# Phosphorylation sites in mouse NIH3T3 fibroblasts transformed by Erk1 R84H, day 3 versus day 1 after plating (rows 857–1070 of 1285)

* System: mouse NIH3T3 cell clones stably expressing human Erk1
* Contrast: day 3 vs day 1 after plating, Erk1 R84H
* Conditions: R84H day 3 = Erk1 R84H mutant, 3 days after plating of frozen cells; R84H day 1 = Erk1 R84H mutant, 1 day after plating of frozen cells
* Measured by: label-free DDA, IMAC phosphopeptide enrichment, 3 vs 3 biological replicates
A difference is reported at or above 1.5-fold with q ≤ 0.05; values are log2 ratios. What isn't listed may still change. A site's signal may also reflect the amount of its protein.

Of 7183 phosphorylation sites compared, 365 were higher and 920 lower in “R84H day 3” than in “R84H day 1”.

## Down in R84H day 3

| gene | site | accession | name | log2 fold change | same direction in |
| --- | --- | --- | --- | --- | --- |
| Ppp1r18 | S412 | Q8BQ30 | Phostensin | -1.6 | 3/3 |
| Dock7 | S182 | Q8R1A4 | Dedicator of cytokinesis protein 7 | -1.6 | 3/3 |
| Ttc14 | S622 | Q9CSP9 | Tetratricopeptide repeat protein 14 | -1.6 | 3/3 |
| Mast2 | S88 | Q60592 | Microtubule-associated serine/threonine-protein kinase 2 | -1.6 | 3/3 |
| Arhgef25 | S540 | Q9CWR0 | Rho guanine nucleotide exchange factor 25 | -1.6 | 3/3 |
| Rbbp5 | S497 | Q8BX09 | Retinoblastoma-binding protein 5 | -1.6 | 3/3 |
| Inpp5f | S936 | Q8CDA1 | Phosphatidylinositide phosphatase SAC2 | -1.6 | 2/2 |
| Osbpl8 | T39 | B9EJ86 | Oxysterol-binding protein-related protein 8 | -1.6 | 3/3 |
| Carmil1 | S1294 | Q6EDY6 | F-actin-uncapping protein LRRC16A | -1.6 | 3/3 |
| Dact3 | S6 | Q0PHV7 | Dapper homolog 3 | -1.6 | 3/3 |
| Tmpo | T449 | Q61033 | Lamina-associated polypeptide 2, isoforms alpha/zeta | -1.6 | 3/3 |
| Uhrf1 | S76 | Q8VDF2 | E3 ubiquitin-protein ligase UHRF1 | -1.6 | 3/3 |
| Foxk1 | S414 | P42128 | Forkhead box protein K1 | -1.6 | 2/2 |
| Sipa1l1 | S1249 | Q8C0T5 | Signal-induced proliferation-associated 1-like protein 1 | -1.6 | 3/3 |
| Prrc2a | S764 | Q7TSC1 | Protein PRRC2A | -1.6 | 2/2 |
| Map3k2 | S153 | Q61083 | Mitogen-activated protein kinase kinase kinase 2 | -1.6 | 2/2 |
| Eif2b4 | S21 | Q61749 | Translation initiation factor eIF2B subunit delta | -1.6 | 3/3 |
| Plekhg3 | S76 | Q4VAC9 | Pleckstrin homology domain-containing family G member 3 | -1.6 | 2/2 |
| Eif4a3 | S12 | Q91VC3 | Eukaryotic initiation factor 4A-III | -1.6 | 3/3 |
| Afdn | S1107 | Q9QZQ1 | Afadin | -1.6 | 3/3 |
| Atxn2 | S593 | O70305 | Ataxin-2 | -1.6 | 2/2 |
| Lin9 | T96 | Q8C735 | Protein lin-9 homolog | -1.6 | 3/3 |
| Ddx24 | S288 | Q9ESV0 | ATP-dependent RNA helicase DDX24 | -1.6 | 3/3 |
| Nfic | S333 | P70255 | Nuclear factor 1 C-type | -1.6 | 3/3 |
| Tjp1 | T354 | P39447 | Tight junction protein 1 | -1.6 | 3/3 |
| Cdk17 | S146 | Q8K0D0 | Cyclin-dependent kinase 17 | -1.6 | 3/3 |
| Map4 | S1046 | P27546 | Microtubule-associated protein 4 | -1.6 | 3/3 |
| Tanc2 | S1480 | A2A690 | Protein TANC2 | -1.6 | 3/3 |
| Nfrkb | S1288 | Q6PIJ4 | Nuclear factor related to kappa-B-binding protein | -1.6 | 3/3 |
| Dock5 | S1765 | B2RY04 | Dedicator of cytokinesis protein 5 | -1.5 | 3/3 |
| Tmprss11e | S184 and/or T185 and/or T188 | Q5S248 | Transmembrane protease serine 11E | -1.5 | 3/3 |
| Dync1li2 | S407 | Q6PDL0 | Cytoplasmic dynein 1 light intermediate chain 2 | -1.5 | 2/2 |
| Smarcd2 | T217 | Q99JR8 | SWI/SNF-related matrix-associated actin-dependent regulator of chromatin subfamily D member 2 | -1.5 | 2/2 |
| Bclaf1 | T305 | Q8K019 | Bcl-2-associated transcription factor 1 | -1.5 | 2/2 |
| Gps1 | T459 | Q99LD4 | COP9 signalosome complex subunit 1 | -1.5 | 3/3 |
| Pdlim1 | S90 | O70400 | PDZ and LIM domain protein 1 | -1.5 | 2/2 |
| Pum1 | S710 | Q80U78 | Pumilio homolog 1 | -1.5 | 3/3 |
| Nsd2 | S8 | Q8BVE8 | Histone-lysine N-methyltransferase NSD2 | -1.5 | 3/3 |
| Irs1 | S343 | P35569 | Insulin receptor substrate 1 | -1.5 | 3/3 |
| Fnbp1 | S299 | Q80TY0 | Formin-binding protein 1 | -1.5 | 3/3 |
| Anln | S293 | Q8K298 | Anillin | -1.5 | 2/2 |
| Fosl1 | S74 | P48755 | Fos-related antigen 1 | -1.5 | 3/3 |
| Usp24 | S1296 | B1AY13 | Ubiquitin carboxyl-terminal hydrolase 24 | -1.5 | 3/3 |
| Cytip | S66 | Q91VY6 | Cytohesin-interacting protein | -1.5 | 3/3 |
| Cspg4 | T2266 | Q8VHY0 | Chondroitin sulfate proteoglycan 4 | -1.5 | 3/3 |
| Fmn1 | S842 | Q05860 | Formin-1 | -1.5 | 3/3 |
| Ndrg3 | S334 | Q9QYF9 | Protein NDRG3 | -1.5 | 3/3 |
| Tanc2 | S1981 | A2A690 | Protein TANC2 | -1.5 | 3/3 |
| Anln | S259 | Q8K298 | Anillin | -1.5 | 3/3 |
| Prrc2c | T2625 | Q3TLH4 | Protein PRRC2C | -1.5 | 3/3 |
| Mink1 | S729 | Q9JM52 | Misshapen-like kinase 1 | -1.5 | 3/3 |
| Pcm1 | S69 | Q9R0L6 | Pericentriolar material 1 protein | -1.5 | 3/3 |
| Smg9 | S53 | Q9DB90 | Nonsense-mediated mRNA decay factor SMG9 | -1.5 | 2/2 |
| Tbc1d12 | S205 | Q6A039 | TBC1 domain family member 12 | -1.5 | 3/3 |
| Ampd3 | S85 | O08739 | AMP deaminase 3 | -1.5 | 2/2 |
| Cttnbp2nl | S562 | Q99LJ0 | CTTNBP2 N-terminal-like protein | -1.5 | 3/3 |
| Mybbp1a | S1303 | Q7TPV4 | Myb-binding protein 1A | -1.5 | 3/3 |
| Synpo | S765 | Q8CC35 | Synaptopodin | -1.5 | 2/2 |
| Dis3l2 | S31 | Q8CI75 | DIS3-like exonuclease 2 | -1.5 | 2/2 |
| Pan3 | S354 | Q640Q5 | PAN2-PAN3 deadenylation complex subunit Pan3 | -1.5 | 3/3 |
| Flnb | S983 | Q80X90 | Filamin-B | -1.5 | 3/3 |
| Tpd52l2 | S180 | Q9CYZ2 | Tumor protein D54 | -1.5 | 3/3 |
| Tcf20 | S994 | Q9EPQ8 | Transcription factor 20 | -1.5 | 2/2 |
| Atxn2l | S337 | Q7TQH0 | Ataxin-2-like protein | -1.5 | 2/2 |
| Cdca5 | S222 | Q9CPY3 | Sororin | -1.5 | 3/3 |
| Sdc2 | S189 | P43407 | Syndecan-2 | -1.5 | 3/3 |
| Mast4 | S1776 | Q811L6 | Microtubule-associated serine/threonine-protein kinase 4 | -1.5 | 3/3 |
| Pds5a | T1207 | Q6A026 | Sister chromatid cohesion protein PDS5 homolog A | -1.5 | 3/3 |
| Nup98 | S673 | Q6PFD9 | Nuclear pore complex protein Nup98-Nup96 | -1.5 | 3/3 |
| Lmna | S653 | P48678 | Prelamin-A/C | -1.5 | 3/3 |
| Sh3pxd2a | S1029 | O89032 | SH3 and PX domain-containing protein 2A | -1.5 | 2/2 |
| Frmd4a | S696 | Q8BIE6 | FERM domain-containing protein 4A | -1.5 | 3/3 |
| Baiap2l1 | S281 | Q9DBJ3 | BAR/IMD domain-containing adapter protein 2-like 1 | -1.5 | 2/2 |
| Epb41l1 | T550 | Q9Z2H5 | Band 4.1-like protein 1 | -1.5 | 2/2 |
| Chaf1a | T50 | Q9QWF0 | Chromatin assembly factor 1 subunit A | -1.5 | 2/2 |
| Hnrnpm | S617 | Q9D0E1 | Heterogeneous nuclear ribonucleoprotein M | -1.5 | 3/3 |
| Hps5 | S563 | P59438 | BLOC-2 complex member HPS5 | -1.5 | 3/3 |
| Wdhd1 | S400 | P59328 | WD repeat and HMG-box DNA-binding protein 1 | -1.5 | 3/3 |
| Smpd4 | S749 | Q6ZPR5 | Sphingomyelin phosphodiesterase 4 | -1.5 | 2/2 |
| Arhgef10 | S355 | Q8C033 | Rho guanine nucleotide exchange factor 10 | -1.5 | 3/3 |
| Nolc1 | S394 | E9Q5C9 | Nucleolar and coiled-body phosphoprotein 1 | -1.5 | 3/3 |
| Sec16a | S1028 | E9QAT4 | Protein transport protein Sec16A | -1.5 | 2/2 |
| Heatr5a | S2030 | Q5PRF0 | HEAT repeat-containing protein 5A | -1.5 | 3/3 |
| Pum3 | S13 | Q8BKS9 | Pumilio homolog 3 | -1.5 | 3/3 |
| Baz1b | S1315 | Q9Z277 | Tyrosine-protein kinase BAZ1B | -1.5 | 3/3 |
| Eif4b | S406 | Q8BGD9 | Eukaryotic translation initiation factor 4B | -1.5 | 3/3 |
| Wiz | S1029 | O88286 | Protein Wiz | -1.5 | 3/3 |
| Kif1c | S1089 | O35071 | Kinesin-like protein KIF1C | -1.5 | 3/3 |
| Srrm2 | S2404 | Q8BTI8 | Serine/arginine repetitive matrix protein 2 | -1.5 | 3/3 |
| Usp14 | T235 | Q9JMA1 | Ubiquitin carboxyl-terminal hydrolase 14 | -1.5 | 2/2 |
| Tmpo | S384 | Q61029 | Lamina-associated polypeptide 2, isoforms beta/delta/epsilon/gamma | -1.4 | 3/3 |
| Pimreg | S128 | Q8BFY7 | Protein PIMREG | -1.4 | 2/2 |
| Phrf1 | S867 | A6H619 | PHD and RING finger domain-containing protein 1 | -1.4 | 3/3 |
| Glyr1 | S130 | Q922P9 | Cytokine-like nuclear factor N-PAC | -1.4 | 2/2 |
| Gatad2a | S335 | Q8CHY6 | Transcriptional repressor p66 alpha | -1.4 | 3/3 |
| Rrp15 | S242 | Q9CYX7 | RRP15-like protein | -1.4 | 3/3 |
| Tln1 | S425 | P26039 | Talin-1 | -1.4 | 3/3 |
| Cavin1 | S129 | O54724 | Caveolae-associated protein 1 | -1.4 | 3/3 |
| Sh3pxd2a | S420 | O89032 | SH3 and PX domain-containing protein 2A | -1.4 | 3/3 |
| Uhrf1 | S656 | Q8VDF2 | E3 ubiquitin-protein ligase UHRF1 | -1.4 | 3/3 |
| Tom1 | T174 | O88746 | Target of Myb1 membrane trafficking protein | -1.4 | 3/3 |
| Pdha1 | S300 | P35486 | Pyruvate dehydrogenase E1 component subunit alpha, somatic form, mitochondrial | -1.4 | 3/3 |
| Tjp2 | S988 | Q9Z0U1 | Tight junction protein 2 | -1.4 | 2/2 |
| Nolc1 | T600 | E9Q5C9 | Nucleolar and coiled-body phosphoprotein 1 | -1.4 | 3/3 |
| Polr2a | S1913 | P08775 | DNA-directed RNA polymerase II subunit RPB1 | -1.4 | 3/3 |
| Tpr | S1259 | F6ZDS4 | Nucleoprotein TPR | -1.4 | 3/3 |
| Jade1 | S704 | Q6ZPI0 | Protein Jade-1 | -1.4 | 3/3 |
| Spire2 | S445 | Q8K1S6 | Protein spire homolog 2 | -1.4 | 2/2 |
| Usp36 | S841 | B1AQJ2 | Ubiquitin carboxyl-terminal hydrolase 36 | -1.4 | 2/2 |
| Lmna | S652 | P48678 | Prelamin-A/C | -1.4 | 3/3 |
| Edc4 | S849 | Q3UJB9 | Enhancer of mRNA-decapping protein 4 | -1.4 | 3/3 |
| Wbp11 | S237 | Q923D5 | WW domain-binding protein 11 | -1.4 | 3/3 |
| Scaf1 | S821 | Q5U4C3 | Splicing factor, arginine/serine-rich 19 | -1.4 | 3/3 |
| Kif20a | S542 | P97329 | Kinesin-like protein KIF20A | -1.4 | 3/3 |
| Atrip | S97 | Q8BMG1 | ATR-interacting protein | -1.4 | 2/2 |
| Meak7 | S438 | Q8K0P3 | MTOR-associated protein MEAK7 | -1.4 | 2/2 |
| Cdk11b | S234 | P24788 | Cyclin-dependent kinase 11B | -1.4 | 3/3 |
| Cep55 | S40 | Q8BT07 | Centrosomal protein of 55 kDa | -1.4 | 3/3 |
| Kti12 | S215 | Q9D1R2 | Protein KTI12 homolog | -1.4 | 2/2 |
| Dnm1l | S616 | Q8K1M6 | Dynamin-1-like protein | -1.4 | 3/3 |
| Wiz | S1045 | O88286 | Protein Wiz | -1.4 | 3/3 |
| Tcf20 | S1047 | Q9EPQ8 | Transcription factor 20 | -1.4 | 3/3 |
| Arhgap28 | S640 | Q8BN58 | Rho GTPase-activating protein 28 | -1.4 | 3/3 |
| Nop2 | T599 | Q922K7 | 28S rRNA (cytosine-C(5))-methyltransferase | -1.4 | 3/3 |
| Cpsf7 | T203 | Q8BTV2 | Cleavage and polyadenylation specificity factor subunit 7 | -1.4 | 3/3 |
| Tnk2 | S772 | O54967 | Activated CDC42 kinase 1 | -1.4 | 3/3 |
| Tacc3 | S71 | Q9JJ11 | Transforming acidic coiled-coil-containing protein 3 | -1.4 | 3/3 |
| Jun | S73 | P05627 | Transcription factor Jun | -1.4 | 3/3 |
| Mta2 | S435 | Q9R190 | Metastasis-associated protein MTA2 | -1.4 | 3/3 |
| Kif20b | S1694 | Q80WE4 | Kinesin-like protein KIF20B | -1.4 | 2/2 |
| Svil | T811 | Q8K4L3 | Supervillin | -1.4 | 3/3 |
| Pdgfrb | S996 | P05622 | Platelet-derived growth factor receptor beta | -1.4 | 2/2 |
| Pja1 | S32 | O55176 | E3 ubiquitin-protein ligase Praja-1 | -1.4 | 2/2 |
| Cc2d1b | S520 | Q8BRN9 | Coiled-coil and C2 domain-containing protein 1B | -1.4 | 3/3 |
| Tsc22d4 | S271 | Q9EQN3 | TSC22 domain family protein 4 | -1.4 | 2/2 |
| Ccdc86 | S283 | Q9JJ89 | Coiled-coil domain-containing protein 86 | -1.4 | 3/3 |
| Mki67 | T3021 | E9PVX6 | Proliferation marker protein Ki-67 | -1.4 | 3/3 |
| Mia2 | S1228 | Q91ZV0 | Melanoma inhibitory activity protein 2 | -1.4 | 3/3 |
| Serbp1 | S197 | Q9CY58 | SERPINE1 mRNA-binding protein 1 | -1.4 | 3/3 |
| Cdkn1a | S78 | P39689 | Cyclin-dependent kinase inhibitor 1 | -1.4 | 3/3 |
| Brca1 | S686 | P48754 | Breast cancer type 1 susceptibility protein homolog | -1.4 | 3/3 |
| Cep170 | S1188 | Q6A065 | Centrosomal protein of 170 kDa | -1.4 | 3/3 |
| Top2a | S1211 | Q01320 | DNA topoisomerase 2-alpha | -1.4 | 3/3 |
| Nhsl3 | S543 | A2A7S8 | NHS-like protein 3 | -1.3 | 3/3 |
| E2f8 | S71 | Q58FA4 | Transcription factor E2F8 | -1.3 | 3/3 |
| Rps6 | S236 | P62754 | Small ribosomal subunit protein eS6 | -1.3 | 3/3 |
| Fip1l1 | S280 | Q9D824 | Pre-mRNA 3'-end-processing factor FIP1 | -1.3 | 3/3 |
| Acin1 | S838 | Q9JIX8 | Apoptotic chromatin condensation inducer in the nucleus | -1.3 | 3/3 |
| Ccny | S25 | Q8BGU5 | Cyclin-Y | -1.3 | 3/3 |
| Psd3 | S1009 | Q2PFD7 | PH and SEC7 domain-containing protein 3 | -1.3 | 3/3 |
| Scfd1 | S300 | Q8BRF7 | Sec1 family domain-containing protein 1 | -1.3 | 3/3 |
| Add3 | S42 | Q9QYB5 | Gamma-adducin | -1.3 | 3/3 |
| Cobll1 | S1215 | Q3UMF0 | Cordon-bleu protein-like 1 | -1.3 | 3/3 |
| Ankrd17 | S1692 | Q99NH0 | Ankyrin repeat domain-containing protein 17 | -1.3 | 3/3 |
| Nifk | T261 | Q91VE6 | MKI67 FHA domain-interacting nucleolar phosphoprotein | -1.3 | 3/3 |
| Polr2a | S1836 | P08775 | DNA-directed RNA polymerase II subunit RPB1 | -1.3 | 3/3 |
| Lima1 | S607 | Q9ERG0 | LIM domain and actin-binding protein 1 | -1.3 | 3/3 |
| Mecp2 | S216 | Q9Z2D6 | Methyl-CpG-binding protein 2 | -1.3 | 3/3 |
| Gpr149 | S597 | Q3UVY1 | Probable G-protein coupled receptor 149 | -1.3 | 3/3 |
| Rbbp6 | S517 | P97868 | E3 ubiquitin-protein ligase RBBP6 | -1.3 | 2/2 |
| Sntb2 | S373 | Q61235 | Beta-2-syntrophin | -1.3 | 3/3 |
| Ltbp2 | S491 | O08999 | Latent-transforming growth factor beta-binding protein 2 | -1.3 | 3/3 |
| Dnmbp | S480 | Q6TXD4 | Dynamin-binding protein | -1.3 | 3/3 |
| Tent4b | S545 | Q68ED3 | Terminal nucleotidyltransferase 4B | -1.3 | 3/3 |
| Jpt1 | S131 | P97825 | Jupiter microtubule associated homolog 1 | -1.3 | 2/2 |
| Rnf6 | S559 | Q9DBU5 | E3 ubiquitin-protein ligase RNF6 | -1.3 | 3/3 |
| Hapstr1 | S167 | Q14AM7 | HUWE1-associated protein modifying stress responses | -1.3 | 3/3 |
| Pum2 | S587 | Q80U58 | Pumilio homolog 2 | -1.3 | 3/3 |
| Ptpn2 | S298 | Q06180 | Tyrosine-protein phosphatase non-receptor type 2 | -1.3 | 3/3 |
| Farp1 | T24 | F8VPU2 | FERM, ARHGEF and pleckstrin domain-containing protein 1 | -1.3 | 3/3 |
| Steap1 | S26 | Q9CWR7 | STEAP1 protein | -1.3 | 3/3 |
| Marcksl1 | S22 | P28667 | MARCKS-related protein | -1.3 | 3/3 |
| Setd2 | S753 | E9Q5F9 | Histone-lysine N-methyltransferase SETD2 | -1.3 | 2/2 |
| Ralgapa1 | T753 | Q6GYP7 | Ral GTPase-activating protein subunit alpha-1 | -1.3 | 3/3 |
| Fam110c | S350 | Q8VE94 | Protein FAM110C | -1.3 | 2/2 |
| Arid1a | S703 | A2BH40 | AT-rich interactive domain-containing protein 1A | -1.3 | 3/3 |
| Depdc1a | S110 | Q8CIG0 | DEP domain-containing protein 1A | -1.3 | 3/3 |
| Top2a | T1245 | Q01320 | DNA topoisomerase 2-alpha | -1.3 | 3/3 |
| Lig1 | T77 | P37913 | DNA ligase 1 | -1.3 | 3/3 |
| Tor1aip1 | S140 | Q921T2 | Torsin-1A-interacting protein 1 | -1.3 | 3/3 |
| Ctnnd1 | S252 | P30999 | Catenin delta-1 | -1.3 | 3/3 |
| Arfgap3 | S331 | Q9D8S3 | ADP-ribosylation factor GTPase-activating protein 3 | -1.3 | 3/3 |
| Apex1 | S18 | P28352 | DNA repair nuclease/redox regulator APEX1 | -1.3 | 3/3 |
| Tshz3 | S333 | Q8CGV9 | Teashirt homolog 3 | -1.3 | 3/3 |
| Lmna | T548 | P48678 | Prelamin-A/C | -1.3 | 3/3 |
| Cep170 | S1102 | Q6A065 | Centrosomal protein of 170 kDa | -1.3 | 3/3 |
| Cdc42ep1 | S205 | Q91W92 | Cdc42 effector protein 1 | -1.3 | 2/2 |
| Fam83d | S458 | Q9D7I8 | Protein FAM83D | -1.3 | 3/3 |
| Jmy | S108 | Q9QXM1 | Junction-mediating and -regulatory protein | -1.3 | 2/2 |
| Pcm1 | S384 | Q9R0L6 | Pericentriolar material 1 protein | -1.3 | 3/3 |
| Tcof1 | S154 | O08784 | Treacle protein | -1.3 | 3/3 |
| Gigyf2 | S161 | Q6Y7W8 | GRB10-interacting GYF protein 2 | -1.3 | 2/2 |
| Kdm5a | S1423 | Q3UXZ9 | Lysine-specific demethylase 5A | -1.3 | 3/3 |
| Mecom | S1041 | P14404 | Histone-lysine N-methyltransferase MECOM | -1.3 | 3/3 |
| Pom121 | T421 | Q8K3Z9 | Nuclear envelope pore membrane protein POM 121 | -1.3 | 3/3 |
| Rnf217 | S27 | D3YYI7 | E3 ubiquitin-protein ligase RNF217 | -1.3 | 2/2 |
| Obi1 | S312 | Q8K2Y0 | ORC ubiquitin ligase 1 | -1.3 | 3/3 |
| Sik2 | S587 | Q8CFH6 | Serine/threonine-protein kinase SIK2 | -1.3 | 3/3 |
| Cobll1 | S366 | Q3UMF0 | Cordon-bleu protein-like 1 | -1.3 | 3/3 |
| Ect2 | T359 | Q07139 | Protein ECT2 | -1.3 | 3/3 |
| Ppfibp1 | S500 | Q8C8U0 | Liprin-beta-1 | -1.3 | 3/3 |
| Rai14 | T249 | Q9EP71 | Ankycorbin | -1.3 | 3/3 |
| Ufd1 | S247 | P70362 | Ubiquitin recognition factor in ER-associated degradation protein 1 | -1.2 | 3/3 |
| Melk | S521 | Q61846 | Maternal embryonic leucine zipper kinase | -1.2 | 3/3 |
| Ncbp3 | S563 | Q8BZR9 | Nuclear cap-binding protein subunit 3 | -1.2 | 3/3 |
| Dag1 | T788 | Q62165 | Dystroglycan 1 | -1.2 | 2/2 |
| Pank2 | S56 | Q7M753 | Pantothenate kinase 2, mitochondrial | -1.2 | 3/3 |
| Fam53c | S122 | Q8BXQ8 | Protein FAM53C | -1.2 | 3/3 |
| Clasp1 | S1088 | Q80TV8 | CLIP-associating protein 1 | -1.2 | 3/3 |
| Ofd1 | S791 | Q80Z25 | Centriole and centriolar satellite protein OFD1 | -1.2 | 3/3 |
| Incenp | S147 | Q9WU62 | Inner centromere protein | -1.2 | 2/2 |
| Ssrp1 | S659 | Q08943 | FACT complex subunit SSRP1 | -1.2 | 3/3 |
| Ints10 | S382 | Q8K2A7 | Integrator complex subunit 10 | -1.2 | 3/3 |
| Slc4a7 | S960 | Q8BTY2 | Sodium bicarbonate cotransporter 3 | -1.2 | 3/3 |